Title: SAUSA300_0666 (Cytokinin riboside 5'-monophosphate phosphoribohydrolase) in Staphylococcus aureus

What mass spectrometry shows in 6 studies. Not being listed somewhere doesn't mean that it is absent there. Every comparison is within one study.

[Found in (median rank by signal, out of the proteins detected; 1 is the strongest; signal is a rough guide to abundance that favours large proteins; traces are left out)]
- cultured cells | no. 500 of 1400 (6 studies, 410 to 610)

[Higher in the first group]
- 16 h vs 3 h of growth [cells of Staphylococcus aureus USA300 LAC grown in TSB]: 1.7× (n=4)
- 16 h vs 3 h of growth [secreted proteins from Staphylococcus aureus USA300 LAC cultures grown in TSB]: 1.7× (n=4)
- growth on bovine serum vs growth on BHI [Staphylococcus aureus JE2 (MRSA) cultures grown on agar]: 1.7× (n=5)

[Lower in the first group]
- 6 µM L15 (5 h) vs DMSO [Staphylococcus aureus USA300 Lac (JE2) cells]: 2.3× (n=4)
- cefazolin (16 µg/mL) vs untreated [Staphylococcus aureus USA300 JE2 cultures in BHI broth]: 2.2× (n=3)
- growth in milk vs growth on BHI [Staphylococcus aureus JE2 (MRSA) cultures grown on agar]: 2.5× (n=5)
- growth in milk vs growth on bovine serum [Staphylococcus aureus JE2 (MRSA) cultures grown on agar]: 3.9× (n=5)